Sus scrofa ANKS1A – Ankyrin repeat and sterile alpha motif domain containing 1A [A0A5G2R7I5]

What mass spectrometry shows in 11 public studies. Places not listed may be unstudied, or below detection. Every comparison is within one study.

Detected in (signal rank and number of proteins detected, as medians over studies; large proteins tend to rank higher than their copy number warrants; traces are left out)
heart left ventricle: rank 880 of 3500 (1 study)
right atrium: rank 1500 of 5200 (1 study)
left atrium: rank 1500 of 5200 (1 study)
left ventricle: rank 1900 of 5000 (1 study)
right ventricle: rank 2000 of 5000 (1 study)
distal colon: rank 1700 of 3200 (1 study)
jejunum: rank 2000 of 3500 (1 study)
duodenum: rank 2000 of 3500 (1 study)
pancreatic ductal organoids: rank 3300 of 8300 (1 study)
cecum: rank 2200 of 3500 (1 study)
ileum: rank 2200 of 3300 (1 study)
endometrium: rank 2900 of 5100 (1 study)
lung: rank 3000 of 4600 (1 study)
pancreas: rank 3600 of 6500 (2 studies, 3400 to 3800)
lung: rank 4100 of 6100 (1 study)
pituitary gland: rank 4300 of 6400 (1 study)
anterior pituitary cells: rank 4300 of 6400 (1 study)